## Proteins in extracellular vesicles secreted by human MCF-10A mammary epithelial cells (rows 1–309 of 619)

MCF-10A is a spontaneously immortalized, non-tumorigenic human breast epithelial cell line that is often used as a normal-like counterpart to breast cancer lines. Extracellular vesicles (exosomes) were collected from the culture medium of these cells, and their protein cargo was digested with trypsin and measured by label-free LC-MS/MS.

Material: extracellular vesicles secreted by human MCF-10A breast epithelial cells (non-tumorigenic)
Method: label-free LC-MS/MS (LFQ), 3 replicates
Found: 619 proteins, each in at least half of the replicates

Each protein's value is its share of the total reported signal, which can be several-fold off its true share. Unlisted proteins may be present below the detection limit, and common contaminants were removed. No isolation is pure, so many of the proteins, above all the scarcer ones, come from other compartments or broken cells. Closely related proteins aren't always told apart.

1. Annexin A2 (ANXA2/ANXA2P2) | 4.8%, usual location: secreted and extracellular space
2. Actin, cytoplasmic 1 (ACTB) | 4.4%, usual location: cytoplasm and cytoskeleton
3. Mucin-1 (MUC1) | 4.3%, usual location: apical cell membrane and secreted
4. Calmodulin-3 (CALM3/CALM2/CALM1) | 3.2%, usual location: cytoplasm and cytoskeleton
5. Ubiquitin-ribosomal protein eL40 fusion protein (UBA52/RPS27A/UBB/…) | 3%, usual location: cytoplasm and nucleus
6. Retinoic acid-induced protein 3 (GPRC5A) | 2.7%, usual location: cell membrane and cytoplasmic vesicle membrane
7. Protein S100-A6 (S100A6) | 2.3%, usual location: nucleus and cytoplasm
8. Pyruvate kinase PKM (PKM) | 1.9%, usual location: cytoplasm and nucleus
9. Aminopeptidase N (ANPEP) | 1.8%, usual location: cell membrane
10. 14-3-3 protein zeta/delta (YWHAZ) | 1.7%, usual location: cytoplasm and melanosome
11. Protein S100-A11 (S100A11) | 1.6%, usual location: cytoplasm and nucleus
12. Protein S100-A10 (S100A10) | 1.5%
13. Glyceraldehyde-3-phosphate dehydrogenase (GAPDH) | 1.5%, usual location: cytoplasm and cytosol
14. Glutathione S-transferase P (GSTP1) | 1.5%, usual location: cytoplasm and mitochondrion
15. CD59 glycoprotein (CD59) | 1.4%, usual location: cell membrane and secreted
16. Protein S100-A14 (S100A14) | 1.3%, usual location: cytoplasm
17. Annexin A1 (ANXA1) | 1.2%, usual location: nucleus and cytoplasm
18. Protein S100-A2 (S100A2) | 1.2%
19. Protein S100-A16 (S100A16) | 1.2%, usual location: nucleus and nucleolus
20. CD9 antigen (CD9) | 1.2%, usual location: cell membrane and membrane
21. Alpha-enolase (ENO1) | 0.97%, usual location: cytoplasm and cell membrane
22. Guanine nucleotide-binding protein G(I)/G(S)/G(O) subunit gamma-12 (GNG12) | 0.83%, usual location: cell membrane
23. Cofilin-1 (CFL1) | 0.83%, usual location: nucleus and cytoplasm
24. Elongation factor 1-alpha 1 (EEF1A1/EEF1A1P5/EEF1A2) | 0.82%, usual location: cytoplasm and nucleus
25. Programmed cell death 6-interacting protein (PDCD6IP) | 0.78%, usual location: cytoplasm and cytosol
26. L-lactate dehydrogenase A chain (LDHA) | 0.69%, usual location: cytoplasm
27. 14-3-3 protein sigma (SFN) | 0.68%, usual location: cytoplasm and nucleus
28. Fructose-bisphosphate aldolase A (ALDOA) | 0.67%, usual location: cytoplasm and myofibril
29. 14-3-3 protein epsilon (YWHAE) | 0.63%, usual location: nucleus and cytoplasm
30. Fatty acid-binding protein 5 (FABP5) | 0.62%, usual location: cytoplasm and nucleus
31. Stomatin (STOM) | 0.59%, usual location: cell membrane and cytoplasm
32. Phosphoglycerate kinase 1 (PGK1) | 0.57%, usual location: cytoplasm and cytosol
33. Ezrin (EZR) | 0.54%, usual location: apical cell membrane and cell projection
34. Claudin-4 (CLDN4) | 0.54%, usual location: cell junction and tight junction
35. Profilin-1 (PFN1) | 0.52%, usual location: cytoplasm and cytoskeleton
36. Triosephosphate isomerase (TPI1) | 0.49%, usual location: cytoplasm
37. Heat shock protein HSP 90-beta (HSP90AB1) | 0.46%, usual location: cytoplasm and melanosome
38. Protein S100-P (S100P) | 0.46%, usual location: nucleus and cytoplasm
39. Heat shock cognate 71 kDa protein (HSPA8) | 0.46%, usual location: cytoplasm and melanosome
40. Thioredoxin (TXN) | 0.45%, usual location: nucleus and cytoplasm
41. Mucin-16 (MUC16) | 0.41%, usual location: cell membrane and secreted
42. Prelamin-A/C (LMNA) | 0.41%, usual location: nucleus and nucleoplasm
43. Guanine nucleotide-binding protein G(I)/G(S)/G(T) subunit beta-1 (GNB1) | 0.4%
44. Tumor-associated calcium signal transducer 2 (TACSTD2) | 0.39%, usual location: membrane
45. Peroxiredoxin-1 (PRDX1) | 0.38%, usual location: cytoplasm and melanosome
46. Chloride intracellular channel protein 1 (CLIC1) | 0.38%, usual location: nucleus and cytoplasm
47. Peptidyl-prolyl cis-trans isomerase A (PPIA) | 0.38%, usual location: cytoplasm and secreted
48. Syntenin-1 (SDCBP) | 0.37%, usual location: cell junction and focal adhesion
49. Sodium/potassium-transporting ATPase subunit alpha-1 (ATP1A1) | 0.36%, usual location: cell membrane and basolateral cell membrane
50. Creatine kinase U-type, mitochondrial (CKMT1A) | 0.35%, usual location: mitochondrion
51. Choline transporter-like protein 2 (SLC44A2) | 0.35%, usual location: cell membrane and mitochondrion
52. Cell division control protein 42 homolog (CDC42) | 0.34%, usual location: cell membrane and cytoplasm
53. Tubulin alpha-1B chain (TUBA1B) | 0.33%, usual location: cytoplasm and cytoskeleton
54. Transforming protein RhoA (RHOA) | 0.33%, usual location: cell membrane and cytoplasm
55. Moesin (MSN) | 0.32%, usual location: cell membrane and cytoplasm
56. Ras-related C3 botulinum toxin substrate 1 (RAC1/RAC3) | 0.32%, usual location: cell membrane and melanosome
57. Cellular retinoic acid-binding protein 2 (CRABP2) | 0.31%, usual location: cytoplasm and endoplasmic reticulum
58. Catenin alpha-1 (CTNNA1) | 0.31%, usual location: cytoplasm and cytoskeleton
59. Tubulin beta-4B chain (TUBB4B/TUBB2B/TUBB2A) | 0.31%, usual location: cytoplasm and cytoskeleton
60. Heat shock protein beta-1 (HSPB1) | 0.3%, usual location: cytoplasm and nucleus
61. Protein Niban 2 (NIBAN2) | 0.3%, usual location: cytoplasm and cytosol
62. Alpha-actinin-4 (ACTN4) | 0.3%, usual location: nucleus and cytoplasm
63. Eukaryotic translation initiation factor 3 subunit H (EIF3H) | 0.29%, usual location: cytoplasm
64. Heat shock 70 kDa protein 1B (HSPA1B/HSPA1A) | 0.28%, usual location: cytoplasm and cytoskeleton
65. CD81 antigen (CD81) | 0.28%, usual location: cell membrane and basolateral cell membrane
66. 14-3-3 protein beta/alpha (YWHAB) | 0.28%, usual location: cytoplasm and melanosome
67. Destrin (DSTN) | 0.27%
68. ADP-ribosylation factor 1 (ARF1/ARF3) | 0.27%, usual location: Golgi and synapse
69. Syntenin-2 (SDCBP2) | 0.26%, usual location: cytoplasm and nucleus
70. CD82 antigen (CD82) | 0.26%, usual location: cell membrane and cytoplasmic vesicle
71. Ras GTPase-activating-like protein IQGAP1 (IQGAP1) | 0.26%, usual location: cell membrane and nucleus
72. Protein S100-A8 (S100A8) | 0.25%, usual location: secreted and cytoplasm
73. Galectin-3-binding protein (LGALS3BP) | 0.25%, usual location: secreted and extracellular space
74. Tubulin beta chain (TUBB) | 0.25%, usual location: cytoplasm and cytoskeleton
75. Monocyte differentiation antigen CD14 (CD14) | 0.24%, usual location: cell membrane and secreted
76. Ras-related protein Rab-1A (RAB1A) | 0.24%, usual location: Golgi and endoplasmic reticulum
77. Histone H2A type 2-C (H2AC20/H2AC18) | 0.24%, usual location: nucleus and chromosome
78. Adenylyl cyclase-associated protein 1 (CAP1) | 0.23%, usual location: cell membrane
79. Guanine nucleotide-binding protein G(I)/G(S)/G(T) subunit beta-2 (GNB2) | 0.23%, usual location: cytoplasm and perinuclear region
80. Glutamine synthetase (GLUL) | 0.23%, usual location: cytoplasm and cytosol
81. 14-3-3 protein theta (YWHAQ) | 0.23%, usual location: cytoplasm
82. Serpin B5 (SERPINB5) | 0.23%, usual location: secreted and extracellular space
83. Phosphoglycerate mutase 1 (PGAM1) | 0.23%
84. Macrophage migration inhibitory factor (MIF) | 0.22%, usual location: secreted and cytoplasm
85. 14-3-3 protein gamma (YWHAG) | 0.22%, usual location: cytoplasm and cytosol
86. Myristoylated alanine-rich C-kinase substrate (MARCKS) | 0.22%, usual location: cell membrane and cytoplasm
87. Integrin beta-1 (ITGB1) | 0.21%, usual location: cell membrane and cell projection
88. Annexin A5 (ANXA5) | 0.21%
89. Transgelin-2 (TAGLN2) | 0.21%
90. Na(+)/H(+) exchange regulatory cofactor NHE-RF1 (NHERF1) | 0.2%, usual location: cytoplasm and apical cell membrane
91. Vinculin (VCL) | 0.2%, usual location: cell membrane and cell junction
92. Prostaglandin F2 receptor negative regulator (PTGFRN) | 0.2%, usual location: endoplasmic reticulum and Golgi
93. CD109 antigen (CD109) | 0.2%, usual location: cell membrane
94. Major vault protein (MVP) | 0.2%, usual location: cytoplasm and nucleus
95. Peroxiredoxin-5, mitochondrial (PRDX5) | 0.2%, usual location: mitochondrion and cytoplasm
96. Prominin-2 (PROM2) | 0.2%, usual location: apical cell membrane and basolateral cell membrane
97. Mesothelin (MSLN) | 0.19%, usual location: cell membrane and Golgi
98. Elongation factor 2 (EEF2) | 0.19%, usual location: cytoplasm and nucleus
99. Basigin (BSG) | 0.19%, usual location: melanosome and cell membrane
100. Unconventional myosin-Ic (MYO1C) | 0.19%, usual location: cytoplasm and nucleus
101. Thioredoxin domain-containing protein 17 (TXNDC17) | 0.18%, usual location: cytoplasm
102. Junction plakoglobin (JUP) | 0.18%, usual location: cell junction and adherens junction
103. Myosin light polypeptide 6 (MYL6) | 0.17%
104. Complement decay-accelerating factor (CD55) | 0.17%, usual location: cell membrane and secreted
105. Protein S100-A9 (S100A9) | 0.17%, usual location: secreted and cytoplasm
106. Calcium-activated chloride channel regulator 4 (CLCA4) | 0.17%, usual location: cell membrane and apical cell membrane
107. F-actin-capping protein subunit alpha-1 (CAPZA1) | 0.17%, usual location: cytoplasm and cytoskeleton
108. Myosin-9 (MYH9) | 0.17%, usual location: cytoplasm and cytoskeleton
109. Plasma membrane calcium-transporting ATPase 4 (ATP2B4) | 0.16%, usual location: cell membrane and cell projection
110. Guanine nucleotide-binding protein G(i) subunit alpha-2 (GNAI2) | 0.16%, usual location: cytoplasm and cytoskeleton
111. Vacuolar protein sorting-associated protein 37B (VPS37B) | 0.16%, usual location: late endosome membrane
112. Rab GDP dissociation inhibitor beta (GDI2) | 0.16%, usual location: cytoplasm and membrane
113. Plastin-3 (PLS3) | 0.16%, usual location: cytoplasm
114. Quinone oxidoreductase PIG3 (TP53I3) | 0.16%
115. Epidermal growth factor receptor kinase substrate 8-like protein 2 (EPS8L2) | 0.16%, usual location: cytoplasm and cell projection
116. Ferritin heavy chain (FTH1) | 0.15%, usual location: cytoplasm and lysosome
117. BRO1 domain-containing protein BROX (BROX) | 0.15%, usual location: nucleus
118. Lactadherin (MFGE8) | 0.15%, usual location: membrane and secreted
119. Calcium and integrin-binding protein 1 (CIB1) | 0.15%, usual location: membrane and cell membrane
120. Glucose-6-phosphate isomerase (GPI) | 0.15%, usual location: cytoplasm and secreted
121. Filamin-B (FLNB) | 0.15%, usual location: cytoplasm and cell cortex
122. Histone H2B type 2-F (H2BC18/H2BC21/H2BC11/…) | 0.15%, usual location: nucleus and chromosome
123. Peroxiredoxin-2 (PRDX2) | 0.15%, usual location: cytoplasm
124. Serine/threonine-protein phosphatase PP1-beta catalytic subunit (PPP1CB/PPP1CC/PPP1CA) | 0.15%, usual location: cytoplasm and nucleus
125. Sodium/potassium-transporting ATPase subunit beta-3 (ATP1B3) | 0.15%, usual location: apical cell membrane and basolateral cell membrane
126. Latexin (LXN) | 0.15%, usual location: cytoplasm
127. Leukocyte elastase inhibitor (SERPINB1) | 0.14%, usual location: secreted and cytoplasm
128. Protein S100-A4 (S100A4) | 0.14%, usual location: secreted and nucleus
129. Neuroblast differentiation-associated protein AHNAK (AHNAK) | 0.14%, usual location: nucleus
130. Clathrin heavy chain 1 (CLTC) | 0.14%, usual location: cytoplasmic vesicle membrane and membrane
131. Peroxiredoxin-6 (PRDX6) | 0.14%, usual location: cytoplasm and lysosome
132. L-lactate dehydrogenase B chain (LDHB) | 0.14%, usual location: cytoplasm and mitochondrion
133. Brain acid soluble protein 1 (BASP1) | 0.14%, usual location: cell membrane and cell projection
134. Sodium/potassium-transporting ATPase subunit beta-1 (ATP1B1) | 0.14%, usual location: cell membrane and apical cell membrane
135. Protein lifeguard 3 (TMBIM1) | 0.14%, usual location: membrane and lysosome
136. Puromycin-sensitive aminopeptidase (NPEPPS) | 0.14%, usual location: cytoplasm and cytosol
137. Serine/threonine-protein phosphatase 2A 65 kDa regulatory subunit A alpha isoform (PPP2R1A) | 0.14%, usual location: cytoplasm and nucleus
138. Protein S100-A13 (S100A13) | 0.13%, usual location: cytoplasm and secreted
139. 6-phosphogluconolactonase (PGLS) | 0.13%, usual location: cytoplasm
140. 6-phosphogluconate dehydrogenase, decarboxylating (PGD) | 0.13%, usual location: cytoplasm
141. Rho GDP-dissociation inhibitor 1 (ARHGDIA) | 0.13%, usual location: cytoplasm
142. Neutral amino acid transporter B(0) (SLC1A5) | 0.13%, usual location: cell membrane and melanosome
143. Neprilysin (MME) | 0.13%, usual location: cell membrane
144. Ras-related protein Ral-A (RALA) | 0.13%, usual location: cell membrane and cleavage furrow
145. Actin-related protein 2/3 complex subunit 2 (ARPC2) | 0.13%, usual location: cytoplasm and cytoskeleton
146. Phosphatidylethanolamine-binding protein 1 (PEBP1) | 0.12%, usual location: cytoplasm
147. Heterogeneous nuclear ribonucleoprotein D0 (HNRNPD) | 0.12%, usual location: nucleus and cytoplasm
148. Cell adhesion molecule CEACAM1 (CEACAM1) | 0.12%, usual location: cell membrane and lateral cell membrane
149. Cytosolic non-specific dipeptidase (CNDP2) | 0.12%, usual location: cytoplasm
150. Transketolase (TKT) | 0.12%
151. Argininosuccinate synthase (ASS1) | 0.12%, usual location: cytoplasm and cytosol
152. Rho-related GTP-binding protein RhoC (RHOC) | 0.12%, usual location: cell membrane and cleavage furrow
153. Small ribosomal subunit protein eS25 (RPS25) | 0.12%, usual location: cytoplasm
154. Tumor susceptibility gene 101 protein (TSG101) | 0.12%, usual location: cytoplasm and early endosome membrane
155. Heat shock protein HSP 90-alpha (HSP90AA1) | 0.11%, usual location: nucleus and cytoplasm
156. Prostate stem cell antigen (PSCA) | 0.11%, usual location: cell membrane
157. Actin-related protein 3 (ACTR3) | 0.11%, usual location: cytoplasm and cytoskeleton
158. Actin-related protein 2 (ACTR2) | 0.11%, usual location: cytoplasm and cytoskeleton
159. Annexin A4 (ANXA4) | 0.11%, usual location: zymogen granule membrane
160. Isocitrate dehydrogenase [NADP] cytoplasmic (IDH1) | 0.11%, usual location: cytoplasm and cytosol
161. Antileukoproteinase (SLPI) | 0.11%, usual location: secreted
162. Ubiquitin-conjugating enzyme E2 N (UBE2N) | 0.11%, usual location: nucleus and cytoplasm
163. CD44 antigen (CD44) | 0.11%, usual location: cell membrane and cell projection
164. Tissue factor (F3) | 0.11%, usual location: membrane and secreted
165. Leukocyte surface antigen CD47 (CD47) | 0.11%, usual location: cell membrane
166. Intercellular adhesion molecule 1 (ICAM1) | 0.11%, usual location: membrane
167. Claudin-1 (CLDN1) | 0.11%, usual location: cell junction and tight junction
168. Thymidine phosphorylase (TYMP) | 0.11%
169. Gelsolin (GSN) | 0.11%, usual location: cytoplasm and cytoskeleton
170. Ras-related protein Rap-1A (RAP1A) | 0.11%, usual location: cell membrane and cytoplasm
171. Protein MAL2 (MAL2) | 0.11%, usual location: cell membrane and apical cell membrane
172. Carbonic anhydrase 2 (CA2) | 0.1%, usual location: cytoplasm and cell membrane
173. Actin-related protein 2/3 complex subunit 5 (ARPC5) | 0.1%, usual location: cytoplasm and cytoskeleton
174. Heme-binding protein 2 (HEBP2) | 0.1%, usual location: cytoplasm and mitochondrion
175. Serine/threonine-protein kinase TAO1 (TAOK1) | 0.1%, usual location: cytoplasm
176. Guanine nucleotide-binding protein G(i) subunit alpha-3 (GNAI3) | 0.1%, usual location: cytoplasm and cell membrane
177. Actin-related protein 2/3 complex subunit 4 (ARPC4) | 0.1%, usual location: cytoplasm and cytoskeleton
178. Amino acid transporter heavy chain SLC3A2 (SLC3A2) | 0.1%, usual location: apical cell membrane and cell membrane
179. Cystatin-B (CSTB) | 0.1%, usual location: cytoplasm and nucleus
180. Annexin A11 (ANXA11) | 0.1%, usual location: cytoplasm and melanosome
181. Chloride intracellular channel protein 4 (CLIC4) | 0.098%, usual location: cytoplasm and cytoskeleton
182. Calpain small subunit 1 (CAPNS1) | 0.097%, usual location: cytoplasm and cell membrane
183. 14-3-3 protein eta (YWHAH) | 0.097%
184. T-complex protein 1 subunit beta (CCT2) | 0.096%, usual location: cytoplasm
185. Fatty acid synthase (FASN) | 0.094%, usual location: cytoplasm and melanosome
186. Beta-2-microglobulin (B2M) | 0.093%, usual location: secreted and cell surface
187. Unconventional myosin-VI (MYO6) | 0.092%, usual location: Golgi and nucleus
188. Plectin (PLEC) | 0.091%, usual location: cytoplasm and cytoskeleton
189. Small ribosomal subunit protein uS7 (RPS5) | 0.091%, usual location: cytoplasm and nucleus
190. Serine/threonine-protein kinase TAO3 (TAOK3) | 0.091%, usual location: cytoplasm and cell membrane
191. Charged multivesicular body protein 4b (CHMP4B) | 0.089%, usual location: cytoplasm and cytosol
192. Catenin beta-1 (CTNNB1) | 0.089%, usual location: cytoplasm and nucleus
193. Junctional adhesion molecule A (F11R) | 0.088%, usual location: cell junction and tight junction
194. Monocarboxylate transporter 4 (SLC16A3) | 0.087%, usual location: cell membrane and basolateral cell membrane
195. Charged multivesicular body protein 1b (CHMP1B) | 0.087%, usual location: cytoplasm and cytosol
196. Tropomyosin alpha-4 chain (TPM4) | 0.086%, usual location: cytoplasm and cytoskeleton
197. T-complex protein 1 subunit delta (CCT4) | 0.086%, usual location: cytoplasm and melanosome
198. Serpin B6 (SERPINB6) | 0.085%, usual location: cytoplasm
199. Macrophage-capping protein (CAPG) | 0.085%, usual location: nucleus and cytoplasm
200. CD151 antigen (CD151) | 0.084%, usual location: cell membrane
201. Annexin A3 (ANXA3) | 0.084%
202. Solute carrier family 15 member 2 (SLC15A2) | 0.084%, usual location: apical cell membrane and cytoplasmic vesicle
203. 14 kDa phosphohistidine phosphatase (PHPT1) | 0.084%, usual location: cytoplasm
204. Charged multivesicular body protein 2a (CHMP2A) | 0.084%, usual location: late endosome membrane and nucleus
205. F-actin-capping protein subunit beta (CAPZB) | 0.083%, usual location: cytoplasm and cytoskeleton
206. Elongation factor 1-gamma (EEF1G) | 0.083%
207. Adenine phosphoribosyltransferase (APRT) | 0.083%, usual location: cytoplasm
208. Periplakin (PPL) | 0.083%, usual location: cell junction and desmosome
209. Nicastrin (NCSTN) | 0.083%, usual location: membrane and cytoplasmic vesicle membrane
210. GTP-binding nuclear protein Ran (RAN) | 0.082%, usual location: nucleus and cytoplasm
211. UTP--glucose-1-phosphate uridylyltransferase (UGP2) | 0.082%, usual location: cytoplasm
212. 2',3'-cyclic-nucleotide 3'-phosphodiesterase (CNP) | 0.082%, usual location: membrane and melanosome
213. Proteasome activator complex subunit 1 (PSME1) | 0.082%
214. Ras-related protein Rab-35 (RAB35) | 0.081%, usual location: cell membrane and membrane
215. Ras-related protein Rab-7a (RAB7A) | 0.08%, usual location: cytoplasmic vesicle and phagosome membrane
216. Importin subunit beta-1 (KPNB1) | 0.08%, usual location: cytoplasm and nucleus
217. Urokinase-type plasminogen activator (PLAU) | 0.08%, usual location: secreted
218. AP-2 complex subunit beta (AP2B1) | 0.079%, usual location: cell membrane and membrane
219. Large ribosomal subunit protein P2 (RPLP2) | 0.078%
220. EH domain-containing protein 1 (EHD1) | 0.078%, usual location: recycling endosome membrane and early endosome membrane
221. Disintegrin and metalloproteinase domain-containing protein 10 (ADAM10) | 0.077%, usual location: cell membrane and Golgi
222. Tetraspanin-14 (TSPAN14) | 0.077%, usual location: cell membrane
223. Protein NDRG1 (NDRG1) | 0.077%, usual location: cytoplasm and cytosol
224. Desmoglein-3 (DSG3) | 0.077%, usual location: cell membrane and cell junction
225. Small ribosomal subunit protein eS12 (RPS12) | 0.076%, usual location: cytoplasm and nucleus
226. Ubiquitin-like modifier-activating enzyme 1 (UBA1) | 0.076%, usual location: cytoplasm and mitochondrion
227. Disintegrin and metalloproteinase domain-containing protein 9 (ADAM9) | 0.076%, usual location: cell membrane and secreted
228. Poly(rC)-binding protein 1 (PCBP1) | 0.076%, usual location: nucleus and cytoplasm
229. Lipolysis-stimulated lipoprotein receptor (LSR) | 0.075%, usual location: cell membrane and cell junction
230. Erbin (ERBIN) | 0.075%, usual location: cell junction and hemidesmosome
231. Syndecan-1 (SDC1) | 0.074%, detected in 2 of 3, usual location: membrane and secreted
232. Talin-1 (TLN1) | 0.073%, usual location: cell projection and ruffle membrane
233. T-complex protein 1 subunit gamma (CCT3) | 0.073%, usual location: cytoplasm
234. Spectrin alpha chain, non-erythrocytic 1 (SPTAN1) | 0.072%, usual location: cytoplasm and cytoskeleton
235. Polypyrimidine tract-binding protein 1 (PTBP1) | 0.072%, usual location: nucleus
236. Annexin A8 (ANXA8) | 0.072%, detected in 2 of 3
237. Myoferlin (MYOF) | 0.072%, usual location: cell membrane and nucleus
238. Rho GDP-dissociation inhibitor 2 (ARHGDIB) | 0.071%, usual location: cytoplasm and cytosol
239. Integrin alpha-6 (ITGA6) | 0.071%, usual location: cell membrane
240. Synaptic vesicle membrane protein VAT-1 homolog (VAT1) | 0.07%, usual location: cytoplasm and mitochondrion
241. Integrin alpha-3 (ITGA3) | 0.07%, usual location: cell membrane and cell projection
242. T-complex protein 1 subunit alpha (TCP1) | 0.07%, usual location: cytoplasm and cytosol
243. G-protein coupled receptor family C group 5 member C (GPRC5C) | 0.07%, usual location: cell membrane and cytoplasmic vesicle membrane
244. Ras-related protein Rab-5C (RAB5C) | 0.07%, usual location: cell membrane and early endosome membrane
245. Radixin (RDX) | 0.069%, usual location: cell membrane and cytoplasm
246. Large ribosomal subunit protein eL18 (RPL18) | 0.068%, usual location: cytoplasm and cytosol
247. EH domain-containing protein 4 (EHD4) | 0.068%, usual location: early endosome membrane and recycling endosome membrane
248. Calpain-2 catalytic subunit (CAPN2) | 0.068%, usual location: cytoplasm and cell membrane
249. Syntaxin-binding protein 3 (STXBP3) | 0.068%, usual location: cytoplasm and cytosol
250. Tumor necrosis factor alpha-induced protein 2 (TNFAIP2) | 0.068%
251. Large ribosomal subunit protein uL15 (RPL27A) | 0.068%, usual location: cytoplasm
252. Epidermal growth factor receptor kinase substrate 8-like protein 1 (EPS8L1) | 0.066%, usual location: cytoplasm
253. Malate dehydrogenase, cytoplasmic (MDH1) | 0.066%, usual location: cytoplasm and cytosol
254. Cytoplasmic dynein 1 heavy chain 1 (DYNC1H1) | 0.066%, usual location: cytoplasm and cytoskeleton
255. Unconventional myosin-Id (MYO1D) | 0.066%, usual location: cytoplasm and perikaryon
256. GTPase NRas (NRAS/KRAS/HRAS) | 0.066%, detected in 2 of 3, usual location: cell membrane and Golgi
257. T-complex protein 1 subunit eta (CCT7) | 0.065%, usual location: cytoplasm
258. Calpain-1 catalytic subunit (CAPN1) | 0.064%, usual location: cytoplasm and cell membrane
259. Transitional endoplasmic reticulum ATPase (VCP) | 0.064%, usual location: cytoplasm and cytosol
260. Aminopeptidase B (RNPEP) | 0.064%, usual location: secreted
261. PDZ domain-containing protein GIPC1 (GIPC1) | 0.064%, usual location: cytoplasm and membrane
262. IST1 homolog (IST1) | 0.063%, usual location: cytoplasmic vesicle and cytoplasm
263. Multivesicular body subunit 12A (MVB12A) | 0.063%, usual location: cytoplasm and nucleus
264. Large ribosomal subunit protein eL8 (RPL7A) | 0.063%, usual location: cytoplasm
265. Integrin beta-6 (ITGB6) | 0.061%, usual location: cell membrane and cell junction
266. T-complex protein 1 subunit zeta (CCT6A) | 0.061%, usual location: cytoplasm
267. Small ribosomal subunit protein uS3 (RPS3) | 0.06%, usual location: cytoplasm and nucleus
268. HLA class I histocompatibility antigen, A alpha chain (HLA-A) | 0.059%, usual location: cell membrane and endoplasmic reticulum
269. Keratin, type II cytoskeletal 7 (KRT7) | 0.059%, usual location: cytoplasm
270. Unconventional myosin-Ib (MYO1B) | 0.059%
271. Catenin delta-1 (CTNND1) | 0.059%, usual location: cell junction and adherens junction
272. Myotrophin (MTPN) | 0.059%, usual location: cytoplasm and nucleus
273. T-complex protein 1 subunit theta (CCT8) | 0.059%, usual location: cytoplasm and cytoskeleton
274. Histone H2AX (H2AX/H2AC21/H2AC1) | 0.058%, usual location: nucleus and chromosome
275. Glyoxalase domain-containing protein 4 (GLOD4) | 0.058%, detected in 2 of 3, usual location: mitochondrion
276. Vacuolar protein sorting-associated protein 28 homolog (VPS28) | 0.058%, usual location: cell membrane and late endosome membrane
277. Cullin-associated NEDD8-dissociated protein 1 (CAND1) | 0.058%, usual location: cytoplasm and nucleus
278. Large ribosomal subunit protein uL10 (RPLP0/RPLP0P6) | 0.057%, detected in 2 of 3, usual location: nucleus and cytoplasm
279. Ras-related protein Rap-2b (RAP2B/RAP2A) | 0.057%, usual location: recycling endosome membrane
280. Ras-related protein R-Ras (RRAS) | 0.057%, usual location: cell membrane
281. Ras-related protein Rab-6A (RAB6A/RAB6B) | 0.057%, usual location: Golgi and cytoplasmic vesicle
282. Retinaldehyde dehydrogenase 3 (ALDH1A3) | 0.057%, usual location: cytoplasm
283. Integrin beta-4 (ITGB4) | 0.056%, usual location: cell membrane and cell junction
284. 3'(2'),5'-bisphosphate nucleotidase 1 (BPNT1) | 0.056%
285. Large ribosomal subunit protein uL4 (RPL4) | 0.056%, usual location: cytoplasm
286. HLA class I histocompatibility antigen, B alpha chain (HLA-B) | 0.055%, usual location: cell membrane and endoplasmic reticulum
287. Tax1-binding protein 3 (TAX1BP3) | 0.055%, usual location: cytoplasm and nucleus
288. Specifically androgen-regulated gene protein (SARG) | 0.055%, usual location: cytoplasm
289. Guanine nucleotide-binding protein G(I)/G(S)/G(O) subunit gamma-5 (GNG5) | 0.054%, usual location: cell membrane
290. Vacuolar protein sorting-associated protein 4B (VPS4B) | 0.054%, usual location: late endosome membrane
291. Septin-9 (SEPTIN9) | 0.054%, detected in 2 of 3, usual location: cytoplasm and cytoskeleton
292. Eukaryotic initiation factor 4A-I (EIF4A1) | 0.054%, usual location: cytoplasm and perinuclear region
293. Mucin-4 (MUC4) | 0.054%, usual location: cell membrane and secreted
294. Charged multivesicular body protein 5 (CHMP5) | 0.053%, usual location: cytoplasm and cytosol
295. Tubulin alpha-4A chain (TUBA4A) | 0.053%, usual location: cytoplasm and cytoskeleton
296. Guanine nucleotide-binding protein subunit alpha-11 (GNA11) | 0.053%, usual location: cell membrane and cytoplasm
297. Serine/threonine-protein kinase 24 (STK24) | 0.052%, usual location: cytoplasm and nucleus
298. Large ribosomal subunit protein eL22 (RPL22) | 0.052%, usual location: cytoplasm
299. Transaldolase (TALDO1) | 0.051%, usual location: nucleus and cytoplasm
300. Small ribosomal subunit protein eS4, X isoform (RPS4X/RPS4Y2) | 0.051%, detected in 2 of 3, usual location: cytoplasm and nucleus
301. Small ribosomal subunit protein uS5 (RPS2) | 0.051%, usual location: cytoplasm and nucleus
302. Arrestin domain-containing protein 1 (ARRDC1) | 0.051%, usual location: cell membrane
303. Cytoplasmic FMR1-interacting protein 1 (CYFIP1) | 0.05%, usual location: cytoplasm and perinuclear region
304. Metastasis-associated in colon cancer protein 1 (MACC1) | 0.05%, usual location: cytoplasm and nucleus
305. Large ribosomal subunit protein uL11 (RPL12) | 0.05%, usual location: cytoplasm
306. Importin-5 (IPO5) | 0.05%, usual location: cytoplasm and nucleus
307. Cadherin-1 (CDH1) | 0.05%, usual location: cell junction and adherens junction
308. Vacuolar protein sorting-associated protein 35 (VPS35) | 0.049%, usual location: cytoplasm and membrane
309. Protein disulfide-isomerase (P4HB) | 0.049%, detected in 2 of 3, usual location: endoplasmic reticulum and melanosome

The list carries typical small-vesicle proteins such as the tetraspanin CD9, Alix (PDCD6IP), syntenin-1 (SDCBP) and flotillin-2, together with many annexins and S100 proteins. Epithelial surface proteins, including mucin-1, claudin-4 and TACSTD2 (Trop-2), rank high, which fits vesicles shed from an epithelial line. Vesicle preparations from conditioned medium can also carry co-isolated soluble proteins, so not every entry is necessarily vesicle-bound.